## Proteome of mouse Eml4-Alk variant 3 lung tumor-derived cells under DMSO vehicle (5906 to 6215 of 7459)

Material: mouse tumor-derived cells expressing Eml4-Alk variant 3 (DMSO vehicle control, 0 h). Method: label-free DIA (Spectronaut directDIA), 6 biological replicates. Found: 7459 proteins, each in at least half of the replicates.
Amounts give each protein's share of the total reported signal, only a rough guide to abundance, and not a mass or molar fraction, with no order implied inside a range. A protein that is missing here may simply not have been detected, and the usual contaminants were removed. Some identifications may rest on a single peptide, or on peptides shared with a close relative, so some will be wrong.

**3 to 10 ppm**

| gene name | name |
| --- | --- |
| 2900026A02Rik | RIKEN cDNA 2900026A02 gene |
| Abca7 | ATP-binding cassette sub-family A member 7 |
| Abcc5 | ATP-binding cassette sub-family C member 5 |
| Abcd1 | ATP-binding cassette sub-family D member 1 |
| Abhd2 | Monoacylglycerol lipase ABHD2 |
| Abhd4 | (Lyso)-N-acylphosphatidylethanolamine lipase |
| Acad11 | Acyl-CoA dehydrogenase family member 11 |
| Acbd4 | Acyl-Coenzyme A-binding domain-containing 4 |
| Ackr3 | Atypical chemokine receptor 3 |
| Acy3 | N-acyl-aromatic-L-amino acid amidohydrolase (carboxylate-forming) |
| Agrn | Agrin |
| Aldh6a1 | Methylmalonate-semialdehyde/malonate-semialdehyde dehydrogenase [acylating], mitochondrial |
| Alg3 | Dol-P-Man:Man(5)GlcNAc(2)-PP-Dol alpha-1,3-mannosyltransferase |
| Alg9 | Alpha-1,2-mannosyltransferase ALG9 |
| Alkbh7 | Alpha-ketoglutarate-dependent dioxygenase alkB homolog 7, mitochondrial |
| Anapc11 | Anaphase-promoting complex subunit 11 |
| Ankrd10 | Ankyrin repeat domain-containing protein 10 |
| Ankrd13a | Ankyrin repeat domain-containing protein 13A |
| Ankrd27 | Ankyrin repeat domain-containing protein 27 |
| Antxr1 | Anthrax toxin receptor 1 |
| Ap5b1 | AP-5 complex subunit beta-1 |
| Aph1a | Gamma-secretase subunit APH-1A |
| Aplf | Aprataxin and PNK-like factor |
| Aplp2 | Amyloid-like protein 2 |
| Aptx | Aprataxin |
| Areg | Amphiregulin |
| Arhgap10 | Rho GTPase-activating protein 10 |
| Arhgap21 | Rho GTPase-activating protein 21 |
| Arhgap42 | Rho GTPase-activating protein 42 |
| Arrdc1 | Arrestin domain-containing protein 1 |
| Atf6b | Cyclic AMP-dependent transcription factor ATF-6 beta |
| Atp2b4 | Plasma membrane calcium-transporting ATPase 4 |
| Atpaf1 | ATP synthase mitochondrial F1 complex assembly factor 1 |
| Avl9 | Late secretory pathway protein AVL9 homolog |
| B4galnt1 | Beta-1,4 N-acetylgalactosaminyltransferase 1 |
| Bcl2 | Apoptosis regulator Bcl-2 |
| Bin3 | Bridging integrator 3 |
| Bloc1s5 | Biogenesis of lysosome-related organelles complex 1 subunit 5 |
| Brd7 | Bromodomain-containing protein 7 |
| Brd9 | Bromodomain-containing protein 9 |
| Cacna1a | Voltage-dependent P/Q-type calcium channel subunit alpha-1A |
| Casc3 | Protein CASC3 |
| Castor1 | Cytosolic arginine sensor for mTORC1 subunit 1 |
| Cavin3 | Caveolae-associated protein 3 |
| Cbx4 | E3 SUMO-protein ligase CBX4 |
| Cbx8 | Chromobox protein homolog 8 |
| Ccdc126 | Coiled-coil domain-containing protein 126 |
| Ccdc51 | Mitochondrial potassium channel |
| Ccdc85c | Coiled-coil domain-containing protein 85C |
| Ccnc | Cyclin-C |
| Cdca7 | Cell division cycle-associated protein 7 |
| Cdk19 | Cyclin-dependent kinase 19 |
| Cdkn1b | Cyclin-dependent kinase inhibitor 1B |
| Cdyl | Chromodomain Y-like protein |
| Cdyl2 | Chromodomain Y-like protein 2 |
| Cenpb | Major centromere autoantigen B |
| Cep41 | Centrosomal protein of 41 kDa |
| Cfap298 | Cilia- and flagella-associated protein 298 |
| Chchd6 | MICOS complex subunit Mic25 |
| Chpf2 | Hexosyltransferase |
| Chst12 | Carbohydrate sulfotransferase 12 |
| Ciao3 | Cytosolic iron-sulfur assembly component 3 |
| Ckap2l | Cytoskeleton-associated protein 2-like |
| Cldnd1 | Claudin domain-containing protein 1 |
| Cmtm7 | CKLF-like MARVEL transmembrane domain-containing protein 7 |
| Coq6 | Ubiquinone biosynthesis monooxygenase COQ6, mitochondrial |
| Cox17 | Cytochrome c oxidase copper chaperone |
| Cpeb4 | Cytoplasmic polyadenylation element-binding protein 4 |
| Creld1 | Protein disulfide isomerase Creld1 |
| Crls1 | Cardiolipin synthase (CMP-forming) |
| Cwc25 | Pre-mRNA-splicing factor CWC25 homolog |
| Cyhr1 | Cysteine and histidine-rich protein 1 |
| D17h6s53e | Uncharacterized protein C6orf47 homolog |
| D8Ertd738e | Leydig cell tumor 10 kDa protein homolog |
| Dhx40 | Probable ATP-dependent RNA helicase DHX40 |
| Dhx57 | Putative ATP-dependent RNA helicase DHX57 |
| Dicer1 | Endoribonuclease Dicer |
| Dlg3 | Disks large homolog 3 |
| Dnaaf2 | Protein kintoun |
| Dpp8 | Dipeptidyl peptidase 8 |
| Dpy19l4 | Probable C-mannosyltransferase DPY19L4 |
| Dtna | Dystrobrevin alpha |
| Dtx3l | E3 ubiquitin-protein ligase DTX3L |
| Echdc3 | Enoyl-CoA hydratase domain-containing protein 3, mitochondrial |
| Eef2k | Eukaryotic elongation factor 2 kinase |
| Endog | Endonuclease G, mitochondrial |
| Ercc4 | DNA repair endonuclease XPF |
| Esrra/Esrrb | Steroid hormone receptor ERR1 |
| Exoc6 | Exocyst complex component 6 |
| Ext1 | Exostosin-1 |
| Ext2 | Exostosin-2 |
| Fam117b | Protein FAM117B |
| Fastkd2 | FAST kinase domain-containing protein 2, mitochondrial |
| Fbxo28 | F-box only protein 28 |
| Fbxo45 | F-box/SPRY domain-containing protein 1 |
| Fbxo7 | F-box only protein 7 |
| Fem1b | Protein fem-1 homolog B |
| Fgd1 | FYVE, RhoGEF and PH domain-containing protein 1 |
| Fgd3 | FYVE, RhoGEF and PH domain-containing protein 3 |
| Fundc1 | FUN14 domain-containing protein 1 |
| Fzd2 | Frizzled-2 |
| Fzr1 | Fizzy-related protein homolog |
| G6pc3 | Glucose-6-phosphatase 3 |
| Galns | N-acetylgalactosamine-6-sulfatase |
| Gata6 | Transcription factor GATA-6 |
| Gde1 | Glycerophosphodiester phosphodiesterase 1 |
| Gorab | RAB6-interacting golgin |
| Gpatch1 | G patch domain-containing protein 1 |
| Gpm6b | Neuronal membrane glycoprotein M6-b |
| Gpr108 | Protein GPR108 |
| Gtf2h5 | General transcription factor IIH subunit 5 |
| Gtf3c3 | General transcription factor IIIC, polypeptide 3 |
| Gtpbp3 | 5-taurinomethyluridine-[tRNA] synthase subunit GTPB3, mitochondrial |
| Hacl1 | 2-hydroxyacyl-CoA lyase 1 |
| Haus2 | HAUS augmin-like complex subunit 2 |
| Haus8 | HAUS augmin-like complex subunit 8 |
| Hgsnat | Heparan-alpha-glucosaminide N-acetyltransferase |
| Homer1 | Homer protein homolog 1 |
| Hspb6 | Heat shock protein beta-6 |
| Hus1 | Checkpoint protein HUS1 |
| Icmt | Protein-S-isoprenylcysteine O-methyltransferase |
| Igf1r | Insulin-like growth factor 1 receptor |
| Igfbp1 | Insulin-like growth factor-binding protein 1 |
| Ilrun | Protein ILRUN |
| Inpp5b | Type II inositol 1,4,5-trisphosphate 5-phosphatase |
| Iqcb1 | IQ calmodulin-binding motif-containing protein 1 |
| Irak4 | Interleukin-1 receptor-associated kinase 4 |
| Itgb3 | Integrin beta-3 |
| Itprip | Inositol 1,4,5-trisphosphate receptor-interacting protein |
| Itpripl2 | Inositol 1,4,5-trisphosphate receptor-interacting protein-like 2 |
| Kdelr3 | ER lumen protein-retaining receptor 3 |
| Kdm1b | Lysine-specific histone demethylase 1B |
| Kdm4b | Lysine-specific demethylase 4B |
| Khdc4 | KH homology domain-containing protein 4 |
| Kiaa0319l | Dyslexia-associated protein KIAA0319-like protein |
| Kidins220 | Kinase D-interacting substrate 220 |
| Kif1c | Kinesin-like protein KIF1C |
| Kifc3 | Kinesin-like protein KIFC3 |
| Klf16 | Krueppel-like factor 16 |
| Kmt2a | Histone-lysine N-methyltransferase 2A |
| Large1 | Xylosyl- and glucuronyltransferase LARGE1 |
| Ldhd | Probable D-lactate dehydrogenase, mitochondrial |
| Lin54 | Protein lin-54 homolog |
| Lmbrd2 | G-protein coupled receptor-associated protein LMBRD2 |
| Lmtk2 | Serine/threonine-protein kinase LMTK2 |
| Lrig2 | Leucine-rich repeats and immunoglobulin-like domains protein 2 |
| Lrp8 | Low-density lipoprotein receptor-related protein 8 |
| Lrrc14 | Leucine-rich repeat-containing protein 14 |
| Lsm11 | U7 snRNA-associated Sm-like protein LSm11 |
| Map2k5 | Dual specificity mitogen-activated protein kinase kinase 5 |
| Mb21d2 | Nucleotidyltransferase MB21D2 |
| Mbtd1 | MBT domain-containing protein 1 |
| Mcm10 | Protein MCM10 homolog |
| Mcrip1 | Mapk-regulated corepressor-interacting protein 1 |
| Mecp2 | Methyl-CpG-binding protein 2 |
| Med13 | Mediator of RNA polymerase II transcription subunit 13 |
| Med28 | Mediator of RNA polymerase II transcription subunit 28 |
| Med7 | Mediator of RNA polymerase II transcription subunit 7 |
| Mettl5 | rRNA N(6)-adenosine-methyltransferase METTL5 |
| Mga | MAX gene-associated protein |
| Mib1 | E3 ubiquitin-protein ligase MIB1 |
| Mis12 | Protein MIS12 homolog |
| Mitd1 | MIT domain-containing protein 1 |
| Mmp3 | Stromelysin-1 |
| Mpc1 | Mitochondrial pyruvate carrier 1 |
| Mpnd | MPN domain-containing protein |
| Mpzl1 | Myelin protein zero-like protein 1 |
| Mroh1 | Maestro heat-like repeat-containing protein family member 1 |
| Msln | Mesothelin |
| Mtco1 | Cytochrome c oxidase subunit 1 |
| Mthfs | 5-formyltetrahydrofolate cyclo-ligase |
| Mtm1 | Myotubularin |
| Mtmr12 | Myotubularin-related protein 12 |
| Ncald | Neurocalcin-delta |
| Nfat5 | Nuclear factor of activated T-cells 5 |
| Ngly1 | Peptide-N(4)-(N-acetyl-beta-glucosaminyl)asparagine amidase |
| Nr2c2 | Nuclear receptor subfamily 2 group C member 2 |
| Nr2f2 | COUP transcription factor 2 |
| Nrde2 | Nuclear exosome regulator NRDE2 |
| Nsd3 | Histone-lysine N-methyltransferase NSD3 |
| Nsl1 | Kinetochore-associated protein NSL1 homolog |
| Nsrp1 | Nuclear speckle splicing regulatory protein 1 |
| Ntpcr | Cancer-related nucleoside-triphosphatase homolog |
| Numbl | Numb-like protein |
| Nup210 | Nuclear pore membrane glycoprotein 210 |
| Ocrl | Inositol polyphosphate 5-phosphatase OCRL |
| Odf2 | Outer dense fiber protein 2 |
| Onecut2 | One cut domain family member 2 |
| Os9 | Protein OS-9 |
| Otud5 | OTU domain-containing protein 5 |
| Pacc1 | Proton-activated chloride channel |
| Palm | Paralemmin-1 |
| Pars2 | Probable proline--tRNA ligase, mitochondrial |
| Pcif1 | mRNA (2'-O-methyladenosine-N(6)-)-methyltransferase |
| Peds1 | Plasmanylethanolamine desaturase 1 |
| Pex1 | Peroxisomal ATPase PEX1 |
| Pex11b | Peroxisomal membrane protein 11B |
| Pex12 | Peroxisome assembly protein 12 |
| Pfkfb3 | 6-phosphofructo-2-kinase |
| Pgm2l1 | Glucose 1,6-bisphosphate synthase |
| Phaf1 | Phagosome assembly factor 1 |
| Pik3cb | Phosphatidylinositol 4,5-bisphosphate 3-kinase catalytic subunit beta isoform |
| Pip4p1 | Type 1 phosphatidylinositol 4,5-bisphosphate 4-phosphatase |
| Pla2g6 | 85/88 kDa calcium-independent phospholipase A2 |
| Plin4 | Perilipin-4 |
| Pnpla6 | Patatin-like phospholipase domain-containing protein 6 |
| Pnpla8 | Calcium-independent phospholipase A2-gamma |
| Polr3g | DNA-directed RNA polymerase III subunit RPC7 |
| Polr3h | DNA-directed RNA polymerase III subunit RPC8 |
| Ppard | Peroxisome proliferator-activated receptor delta |
| Ppp1r12b | Protein phosphatase 1 regulatory subunit 12B |
| Prelid1 | PRELI domain-containing protein 1, mitochondrial |
| Prkd2 | Serine/threonine-protein kinase D2 |
| Psen1 | Presenilin-1 |
| Ptprn | Receptor-type tyrosine-protein phosphatase-like N |
| Ptrhd1 | Putative peptidyl-tRNA hydrolase PTRHD1 |
| Pttg1 | Securin |
| Rab3ip | Rab-3A-interacting protein |
| Rad17 | Cell cycle checkpoint protein RAD17 |
| Ralbp1 | RalA-binding protein 1 |
| Ralgps2 | Ras-specific guanine nucleotide-releasing factor RalGPS2 |
| Rapgef2 | Rap guanine nucleotide exchange factor 2 |
| Rasa2 | Ras GTPase-activating protein 2 |
| Rbbp6 | E3 ubiquitin-protein ligase RBBP6 |
| Rcor2 | REST corepressor 2 |
| Rhbdf2 | Inactive rhomboid protein 2 |
| Rhpn2 | Rhophilin-2 |
| Ripk2 | Receptor-interacting serine/threonine-protein kinase 2 |
| Scyl3 | Protein-associating with the carboxyl-terminal domain of ezrin |
| Serpina3i | Serine (or cysteine) peptidase inhibitor, clade A, member 3I |
| Serpine2 | Glia-derived nexin |
| Sgk2 | Serine/threonine-protein kinase Sgk2 |
| Sgpp1 | Sphingosine-1-phosphate phosphatase 1 |
| Sin3b | Paired amphipathic helix protein Sin3b |
| Sinhcaf | SIN3-HDAC complex-associated factor |
| Sirt1 | NAD-dependent protein deacetylase sirtuin-1 |
| Slc17a5 | Sialin |
| Slc25a45 | Solute carrier family 25 member 45 |
| Slc30a5 | Proton-coupled zinc antiporter SLC30A5 |
| Slc35c1 | GDP-fucose transporter 1 |
| Slc43a3 | Equilibrative nucleobase transporter 1 |
| Slc44a1 | Choline transporter-like protein 1 |
| Slit2 | Slit homolog 2 protein |
| Smg8 | Nonsense-mediated mRNA decay factor SMG8 |
| Snapin | SNARE-associated protein Snapin |
| Snip1 | Smad nuclear-interacting protein 1 |
| Snx16 | Sorting nexin-16 |
| Snx33 | Sorting nexin-33 |
| Spag5 | Sperm-associated antigen 5 |
| Spart | Spartin |
| Spire2 | Protein spire homolog 2 |
| Sppl2b | Signal peptide peptidase-like 2B |
| Spred1 | Sprouty-related, EVH1 domain-containing protein 1 |
| Stap2 | Signal-transducing adaptor protein 2 |
| Strada | STE20-related kinase adapter protein alpha |
| Suv39h2 | Histone-lysine N-methyltransferase SUV39H2 |
| Tada3 | Transcriptional adapter 3 |
| Taf11 | Transcription initiation factor TFIID subunit 11 |
| Taf5 | Transcription initiation factor TFIID subunit 5 |
| Taf8 | Transcription initiation factor TFIID subunit 8 |
| Tcf12 | Transcription factor 12 |
| Tdrd3 | Tudor domain-containing protein 3 |
| Tead1 | Transcriptional enhancer factor TEF-1 |
| Tent4b | Terminal nucleotidyltransferase 4B |
| Tgfbr3 | Transforming growth factor beta receptor type 3 |
| Timm29 | Mitochondrial import inner membrane translocase subunit Tim29 |
| Tlk1 | Serine/threonine-protein kinase tousled-like 1 |
| Tm7sf2 | Delta(14)-sterol reductase TM7SF2 |
| Tmbim4 | Protein lifeguard 4 |
| Tmco6 | Transmembrane and coiled-coil domain-containing protein 6 |
| Tmem230 | Transmembrane protein 230 |
| Tmem256 | Transmembrane protein 256 |
| Tmem41a | Transmembrane protein 41A |
| Tmem41b | Transmembrane protein 41B |
| Tmem47 | Transmembrane protein 47 |
| Tmem87b | Transmembrane protein 87B |
| Tmf1 | TATA element modulatory factor |
| Tnfrsf22 | Tumor necrosis factor receptor superfamily member 22 |
| Tor4a | Torsin-4A |
| Tpst1 | Protein-tyrosine sulfotransferase 1 |
| Trim2 | Tripartite motif-containing protein 2 |
| Trim24 | Transcription intermediary factor 1-alpha |
| Tsc2 | Tuberin |
| Tsen2 | tRNA-splicing endonuclease subunit Sen2 |
| Tspan4 | Tetraspanin-4 |
| Ttyh3 | Protein tweety homolog 3 |
| Tug1 | Taurine up-regulated 1 protein |
| Txnrd3 | Thioredoxin reductase 3 |
| Uaca | Uveal autoantigen with coiled-coil domains and ankyrin repeats |
| Ube2e2 | Ubiquitin-conjugating enzyme E2 E2 |
| Ubr1 | E3 ubiquitin-protein ligase UBR1 |
| Ubr3 | E3 ubiquitin-protein ligase UBR3 |
| Ulk1 | Serine/threonine-protein kinase ULK1 |
| Ung | Uracil-DNA glycosylase |
| Usp40 | Ubiquitin carboxyl-terminal hydrolase 40 |
| Vamp2 | Vesicle-associated membrane protein 2 |
| Vav3 | Guanine nucleotide exchange factor VAV3 |
| Vma22 | Vacuolar ATPase assembly protein VMA22 |
| Vps41 | Vacuolar protein sorting-associated protein 41 homolog |
| Vsig1 | V-set and immunoglobulin domain-containing protein 1 |
| Wdr47 | WD repeat-containing protein 47 |
| Wdr7 | WD repeat-containing protein 7 |
| Wdr73 | Integrator complex assembly factor WDR73 |
| Xpr1 | Solute carrier family 53 member 1 |
| Yif1a | Protein YIF1A |
| Zdhhc6 | Palmitoyltransferase ZDHHC6 |
| Zfp811 | Zinc finger protein 811 |
| Zfpm2 | Zinc finger protein ZFPM2 |
| Zhx2 | Zinc fingers and homeoboxes protein 2 |
| Znf219 | Zinc finger protein 219 |